DG 16:1_20:3

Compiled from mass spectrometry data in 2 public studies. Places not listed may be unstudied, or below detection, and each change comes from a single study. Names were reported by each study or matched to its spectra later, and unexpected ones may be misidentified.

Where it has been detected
liver (Mus musculus)	1 study
liver tumor (Mus musculus)	1 study

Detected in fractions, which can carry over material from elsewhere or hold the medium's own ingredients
SH-SY5Y cells, endolysosomes (Homo sapiens)	1 study